# Chlamydomonas reinhardtii CHLRE_09g388750v5 SAC domain-containing protein

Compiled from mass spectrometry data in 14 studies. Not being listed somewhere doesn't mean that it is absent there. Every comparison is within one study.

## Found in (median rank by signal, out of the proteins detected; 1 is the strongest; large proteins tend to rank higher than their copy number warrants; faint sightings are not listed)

cultured cells — no. 1000 of 2600 (12 studies, middle half 790 to 1300)

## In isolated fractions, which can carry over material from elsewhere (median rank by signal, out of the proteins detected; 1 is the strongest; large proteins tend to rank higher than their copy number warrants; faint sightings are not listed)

cultured cells, lipid droplets — no. 48 of 390 (1 study)
cultured cells, thylakoids — no. 620 of 2200 (1 study)